**Mus musculus Rab10 – Ras-related protein Rab-10 (entries 1 to 246 of 493)**

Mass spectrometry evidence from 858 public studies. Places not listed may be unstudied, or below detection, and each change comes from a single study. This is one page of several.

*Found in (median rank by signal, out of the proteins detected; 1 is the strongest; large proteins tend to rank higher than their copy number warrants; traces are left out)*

* midbrain [no. 48 of 5100 (1 study)]
* hippocampal neurons [no. 110 of 7300 (2 studies, 100 to 110)]
* blood myeloid cells [no. 110 of 6000 (1 study)]
* gastric epithelial cells [no. 100 of 4400 (1 study)]
* splenic red pulp macrophages [no. 170 of 6400 (1 study)]
* cerebral microvessels [no. 110 of 2300 (1 study)]
* astrocytes [no. 200 of 6800 (2 studies, 130 to 280)]
* pancreatic cancer cells [no. 210 of 7100 (1 study)]
* primary neurons [no. 180 of 5000 (2 studies, 130 to 240)]
* peritoneal macrophages [no. 220 of 6800 (1 study)]
* lung adenocarcinoma cells [no. 210 of 5500 (1 study)]
* C2C12 myotubes [no. 210 of 3700 (4 studies, 180 to 770)]
* hippocampal CA pyramidal cell layer [no. 210 of 3800 (1 study)]
* gonadal white adipocytes [no. 320 of 7600 (1 study)]
* cultured hippocampal neurons [no. 250 of 4400 (1 study)]
* embryonic cerebral cortex [no. 300 of 6200 (2 studies, 190 to 410)]
* spinal cord macrophages [no. 360 of 8400 (1 study)]
* Hoxb8-derived neutrophils [no. 250 of 3900 (1 study)]
* hippocampal graft (Homo sapiens with Mus musculus) [no. 360 of 7600 (1 study)]
* superior mesenteric artery [no. 210 of 2400 (1 study)]
* liver-recruited macrophages [no. 290 of 4600 (1 study)]
* mast cells [no. 350 of 6600 (1 study)]
* dentate gyrus granule cell layer [no. 270 of 3700 (1 study)]
* macrophages [no. 330 of 5500 (2 studies, 260 to 400)]
* corpus callosum [no. 320 of 5100 (2 studies, 310 to 340)]
* neural retina [no. 370 of 6200 (2 studies, 270 to 470)]
* mixed forebrain culture [no. 270 of 3300 (1 study)]
* cornea [no. 160 of 1000 (2 studies, 89 to 220)]
* glomerular endothelial cells [no. 330 of 4000 (1 study)]
* nucleus pulposus [no. 350 of 4300 (1 study)]
* hypothalamus [no. 340 of 3900 (9 studies, middle half 240 to 480)]
* T-cell blasts [no. 350 of 4100 (1 study)]
* Hoxb8 progenitor cells [no. 390 of 4800 (1 study)]
* aortic root [no. 290 of 2400 (1 study)]
* leukemia stem cells [no. 460 of 6100 (2 studies, 130 to 800)]
* brainstem [no. 430 of 5000 (2 studies, 110 to 750)]
* GT1-7 cells [no. 370 of 3700 (1 study)]
* hippocampus [no. 390 of 4000 (48 studies, middle half 290 to 610)]
* cortex [no. 310 of 2500 (5 studies, 89 to 730)]
* MIN6 cells [no. 470 of 5600 (2 studies, 61 to 880)]
* cultured microglia [no. 550 of 7000 (1 study)]
* striatum [no. 450 of 4700 (11 studies, middle half 390 to 590)]
* alveolar macrophages [no. 420 of 4000 (1 study)]
* stomach [no. 580 of 7700 (3 studies, 490 to 2500)]
* pluripotent stem cells [no. 560 of 7000 (1 study)]
* circle of Willis [no. 420 of 4000 (1 study)]
* cortico-hippocampal neurons [no. 410 of 3800 (1 study)]
* cortical neurons [no. 480 of 5100 (8 studies, middle half 320 to 990)]
* kidney tubules [no. 520 of 6100 (2 studies, 500 to 540)]
* muscle [no. 400 of 3500 (3 studies, 300 to 650)]
* brain [no. 460 of 4400 (46 studies, middle half 310 to 650)]
* kidney glomerulus [no. 640 of 8800 (1 study)]
* glomeruli [no. 690 of 9700 (1 study)]
* quadriceps muscle [no. 390 of 3100 (3 studies, 310 to 420)]
* mesangial cells [no. 420 of 3500 (1 study)]
* frontal cortex [no. 470 of 4200 (3 studies, 100 to 920)]
* forebrain [no. 490 of 4700 (2 studies, 430 to 560)]
* spinal cord neural stem cells [no. 530 of 5400 (1 study)]
* small cell lung cancer cells [no. 560 of 5700 (1 study)]
* RIL-175 cells [no. 320 of 1900 (1 study)]
* medial prefrontal cortex [no. 360 of 2400 (1 study)]
* pancreatic islets [no. 570 of 5700 (6 studies, 300 to 1500)]
* B cells [no. 590 of 6000 (3 studies, 410 to 3000)]
* hippocampal slice culture [no. 320 of 1800 (1 study)]
* Hoxb8-derived macrophages [no. 540 of 5100 (2 studies, 530 to 560)]
* colon epithelium (Mus musculus with Citrobacter rodentium) [no. 610 of 6300 (1 study)]
* neuroblastoma tumor [no. 700 of 8200 (2 studies, 570 to 840)]
* cardiomyocytes [no. 570 of 5500 (3 studies, 480 to 790)]
* cortical cultures (Mus musculus with Human alphaherpesvirus 1) [no. 500 of 4100 (1 study)]
* primary myoblasts [no. 560 of 5000 (2 studies, 400 to 710)]
* MutuDC cells [no. 630 of 6400 (1 study)]
* thalamus [no. 570 of 5200 (2 studies, 470 to 680)]
* spinal cord [no. 460 of 3300 (6 studies, 170 to 1200)]
* cornea (Mus musculus with Homo sapiens) [no. 230 of 830 (1 study)]
* tenocytes [no. 640 of 6200 (1 study)]
* rectus femoris muscle [no. 420 of 2700 (1 study)]
* pancreas [no. 680 of 7000 (3 studies, 200 to 1000)]
* dorsal root ganglion [no. 730 of 7900 (3 studies, 430 to 900)]
* calvarial osteoblasts [no. 570 of 4800 (1 study)]
* peritoneal mast cells [no. 570 of 4700 (1 study)]
* skeletal muscle [no. 480 of 3200 (15 studies, middle half 360 to 710)]
* spleen [no. 680 of 6300 (12 studies, middle half 440 to 1000)]
* ML-1 cells [no. 720 of 7000 (1 study)]
* C2C12 cells [no. 680 of 6100 (2 studies, 440 to 910)]
* MH22a cells [no. 690 of 6300 (1 study)]
* bone marrow-derived macrophages (Mus musculus with Mycobacterium avium) [no. 400 of 2100 (1 study)]
* bEnd.3 cells [no. 640 of 5300 (2 studies, 470 to 810)]
* dentate gyrus [no. 540 of 3800 (2 studies, 460 to 620)]
* brain endothelial cells [no. 530 of 3700 (6 studies, 170 to 820)]
* suprachiasmatic nucleus [no. 340 of 1500 (1 study)]
* Neuro-2a cells [no. 640 of 5200 (4 studies, 150 to 1700)]
* preosteoclasts [no. 660 of 5600 (1 study)]
* blood basophils [no. 540 of 3700 (1 study)]
* subcutaneous adipose tissue [no. 710 of 6200 (2 studies, 140 to 1300)]
* prefrontal cortex [no. 680 of 5600 (4 studies, 430 to 1500)]
* pancreatic cancer organoids [no. 650 of 5100 (1 study)]
* nucleus accumbens [no. 380 of 1700 (4 studies, 160 to 680)]
* left atrium [no. 680 of 5300 (2 studies, 510 to 840)]
* right atrium [no. 690 of 5500 (2 studies, 610 to 770)]
* marginal zone B cells [no. 660 of 4900 (1 study)]
* splenic marginal zone B cells [no. 660 of 4900 (1 study)]
* liver sinusoidal endothelial cells [no. 770 of 6500 (1 study)]
* immortalized macrophages [no. 560 of 3400 (2 studies, 480 to 640)]
* epididymal white adipose tissue [no. 670 of 4800 (5 studies, 280 to 810)]
* testis [no. 720 of 5500 (8 studies, middle half 450 to 970)]
* cerebellum [no. 580 of 3600 (11 studies, middle half 380 to 860)]
* hematopoietic progenitor cells [no. 800 of 6600 (1 study)]
* prostate [no. 550 of 3100 (2 studies, 360 to 750)]
* submandibular gland [no. 620 of 3900 (1 study)]
* brown adipose tissue [no. 630 of 3800 (12 studies, middle half 570 to 680)]
* intestinal epithelial cells [no. 860 of 7300 (1 study)]
* CD8+ T cells [no. 830 of 6600 (14 studies, middle half 670 to 1100)]
* lung [no. 730 of 5000 (21 studies, middle half 500 to 1200)]
* sublingual gland [no. 640 of 3900 (1 study)]
* skin fibroblasts [no. 750 of 5400 (1 study)]
* olfactory bulb [no. 620 of 3600 (3 studies, 420 to 970)]
* visceral adipose tissue [no. 820 of 6300 (2 studies, 140 to 1500)]
* tibialis anterior muscle [no. 450 of 1900 (4 studies, 300 to 610)]
* soleus muscle [no. 670 of 4200 (7 studies, 370 to 1400)]
* femur [no. 820 of 6200 (1 study)]
* osteoclasts [no. 610 of 3400 (1 study)]
* MPC3 cells [no. 520 of 2500 (1 study)]
* microglia [no. 780 of 5600 (10 studies, middle half 540 to 1000)]
* spleen B cells [no. 800 of 5900 (2 studies, 540 to 1100)]
* RAW264.7 cells [no. 730 of 4900 (5 studies, 420 to 1300)]
* cortical astrocytes [no. 650 of 3900 (2 studies, 510 to 800)]
* extensor digitorum longus muscle [no. 610 of 3400 (2 studies, 610 to 620)]
* subcutaneous white adipose tissue [no. 820 of 6100 (3 studies, 340 to 2900)]
* J774A.1 cells [no. 820 of 5900 (1 study)]
* intestinal crypt (Paneth cell-enriched) [no. 340 of 1000 (1 study)]
* Paneth cells [no. 720 of 4600 (1 study)]
* bone marrow pro/pre-B cells [no. 690 of 4200 (1 study)]
* Paneth cells (Mus musculus with Salmonella enterica) [no. 720 of 4600 (1 study)]
* thoracic aorta [no. 950 of 7900 (1 study)]
* pericytes [no. 760 of 5000 (1 study)]
* forearm bone [no. 870 of 6400 (1 study)]
* cortical cultures [no. 710 of 4200 (1 study)]
* EpH4 cells [no. 460 of 1800 (1 study)]
* cerebral cortex [no. 730 of 4400 (16 studies, middle half 500 to 840)]
* intestinal villus [no. 350 of 1000 (1 study)]
* B16 cells [no. 830 of 5600 (1 study)]
* gastrocnemius muscle [no. 580 of 2700 (7 studies, 230 to 720)]
* bone marrow-derived macrophages [no. 730 of 4300 (12 studies, middle half 600 to 1100)]
* orthotopic ovarian tumor [no. 340 of 930 (1 study)]
* pelvis [no. 880 of 6100 (1 study)]
* NIH-3T3 cells [no. 820 of 5300 (6 studies, 570 to 1700)]
* lymph node fibroblastic reticular cells [no. 590 of 2800 (1 study)]
* Y1 cells [no. 660 of 3400 (1 study)]
* back skin [no. 690 of 3600 (1 study)]
* distal colon [no. 890 of 6000 (1 study)]
* calvaria [no. 780 of 4600 (1 study)]
* bone marrow-derived dendritic cells (Mus musculus with Murine coronavirus) [no. 580 of 2600 (1 study)]
* kidney [no. 800 of 4800 (26 studies, middle half 640 to 1000)]
* colon epithelial cells [no. 800 of 4700 (5 studies, 260 to 1100)]
* thymus [no. 1000 of 7800 (3 studies, 380 to 1400)]
* BV-2 cells [no. 910 of 6000 (5 studies, 510 to 1500)]
* NSC-34 cells [no. 930 of 6300 (1 study)]
* oocytes and preimplantation embryos [no. 610 of 2600 (1 study)]
* natural killer cells [no. 800 of 4600 (2 studies, 570 to 1000)]
* spinal cord stem cell cultures [no. 830 of 4900 (1 study)]
* Purkinje cells [no. 610 of 2600 (1 study)]
* blood plasma [no. 590 of 2400 (1 study)]
* naive CD8+ T cells [no. 830 of 4700 (2 studies, 780 to 880)]
* IMG microglial cells [no. 1100 of 7700 (2 studies, 700 to 1400)]
* aorta [no. 640 of 2800 (6 studies, 220 to 1500)]
* cortical GFP-negative cells [no. 770 of 3900 (2 studies, 760 to 770)]
* skin [no. 630 of 2600 (4 studies, 450 to 820)]
* dorsal root ganglion macrophages [no. 530 of 1900 (1 study)]
* small mesenteric artery [no. 410 of 1100 (1 study)]
* proximal colon [no. 960 of 5900 (1 study)]
* cortical thymic epithelial cells [no. 680 of 2900 (1 study)]
* lymph node T cells [no. 1100 of 7000 (1 study)]
* Pfa1 embryonic fibroblasts [no. 550 of 1900 (1 study)]
* liver endothelial cells [no. 810 of 4100 (1 study)]
* activated T cells [no. 600 of 2300 (1 study)]
* neural stem cells [no. 760 of 3600 (4 studies, 540 to 950)]
* B16-F10 cells [no. 1100 of 7400 (1 study)]
* pulmonary artery smooth muscle cells [no. 600 of 2200 (1 study)]
* ovary [no. 1100 of 6900 (2 studies, 270 to 1900)]
* germinal vesicle oocytes [no. 790 of 3800 (2 studies, 590 to 1000)]
* caudate putamen [no. 500 of 1500 (1 study)]
* cancer-associated fibroblasts [no. 970 of 5500 (1 study)]
* muscle stem cells [no. 1000 of 5900 (2 studies, 730 to 1300)]
* colon [no. 770 of 3400 (11 studies, middle half 590 to 910)]
* heart [no. 800 of 3700 (31 studies, middle half 600 to 1200)]
* morula [no. 750 of 3300 (3 studies, 180 to 2600)]
* small intestine epithelium [no. 860 of 4200 (2 studies, 660 to 1100)]
* right ventricle [no. 920 of 4800 (4 studies, 870 to 1100)]
* muscle-tendon junction [no. 770 of 3400 (1 study)]
* LM3 cells [no. 1000 of 5800 (1 study)]
* lens fiber cells [no. 640 of 2300 (1 study)]
* triceps brachii muscle [no. 600 of 2000 (1 study)]
* hepatocytes [no. 970 of 5300 (4 studies, 320 to 2100)]
* sciatic nerve [no. 900 of 4500 (5 studies, 650 to 1000)]
* ileum [no. 540 of 1600 (3 studies, 500 to 990)]
* ventral mesencephalon [no. 520 of 1500 (1 study)]
* full-grown oocytes [no. 770 of 3200 (2 studies, 700 to 840)]
* medial forebrain bundle [no. 520 of 1500 (1 study)]
* embryonic fibroblasts [no. 970 of 5000 (25 studies, middle half 710 to 1600)]
* heart left ventricle [no. 740 of 2900 (7 studies, 330 to 1500)]
* glomerulus [no. 900 of 4200 (5 studies, 450 to 1300)]
* T cells [no. 1100 of 6100 (3 studies, 950 to 1300)]
* MII oocytes [no. 860 of 3800 (4 studies, 110 to 2300)]
* left ventricle [no. 980 of 4800 (5 studies, 240 to 1100)]
* ileum (Mus musculus with Schistosoma mansoni) [no. 460 of 1100 (1 study)]
* retina [no. 780 of 3000 (14 studies, middle half 510 to 910)]
* oocytes [no. 640 of 2000 (7 studies, 100 to 1200)]
* intestinal dendritic cells [no. 340 of 580 (1 study)]
* bone marrow [no. 740 of 2600 (3 studies, 200 to 800)]
* LLC cells [no. 1100 of 5500 (1 study)]
* lung neutrophils [no. 910 of 4000 (2 studies, 510 to 1300)]
* back skin dermis [no. 620 of 1900 (1 study)]
* ear dermis [no. 640 of 2000 (1 study)]
* embryo head [no. 1200 of 7400 (1 study)]
* pancreatic epithelial cells [no. 1100 of 5400 (1 study)]
* embryo [no. 1100 of 5400 (2 studies, 780 to 1400)]
* naive CD4+ T cells [no. 870 of 3500 (4 studies, 510 to 1400)]
* bone marrow inflammatory monocytes [no. 1200 of 6700 (1 study)]
* adipose tissue [no. 1200 of 6500 (1 study)]
* metaphase II oocytes [no. 600 of 1600 (1 study)]
* CD4+ T cells [no. 1200 of 6100 (9 studies, middle half 880 to 1500)]
* fetal liver HSPCs [no. 920 of 3800 (1 study)]
* tendon [no. 820 of 3000 (2 studies, 580 to 1000)]
* activated splenocytes [no. 1100 of 5000 (1 study)]
* head [no. 1100 of 5800 (1 study)]
* ventral tegmental area [no. 860 of 3200 (1 study)]
* posterior presomitic mesoderm [no. 1300 of 7400 (1 study)]
* diaphragm [no. 1200 of 6100 (1 study)]
* abscess interface (Mus musculus with Staphylococcus aureus) [no. 720 of 2200 (1 study)]
* cardiac outflow tract [no. 1200 of 6200 (1 study)]
* middle cerebral artery [no. 500 of 1100 (1 study)]
* intestinal organoids [no. 1000 of 4600 (3 studies, 830 to 1200)]
* ascites [no. 590 of 1500 (2 studies, 530 to 640)]
* somites [no. 1300 of 7500 (1 study)]
* jejunum [no. 1000 of 4500 (4 studies, 600 to 1500)]
* forepaw [no. 910 of 3500 (1 study)]
* cytotoxic T cells [no. 1300 of 6600 (5 studies, 520 to 1400)]
* kidney abscess (Mus musculus with Staphylococcus aureus) [no. 710 of 2100 (1 study)]
* podocytes [no. 1200 of 5500 (2 studies, 310 to 2000)]
* anterior presomitic mesoderm [no. 1400 of 7500 (1 study)]
* liver [no. 1100 of 4800 (82 studies, middle half 830 to 1300)]
* reticulocytes [no. 700 of 2000 (1 study)]
* skeletal muscle fibers [no. 640 of 1700 (2 studies, 500 to 780)]
* Ba/F3 cells [no. 1100 of 4900 (3 studies, 860 to 1400)]
* intestine [no. 1200 of 6000 (4 studies, 820 to 1500)]
* colon (Mus musculus with Citrobacter rodentium) [no. 1100 of 4700 (1 study)]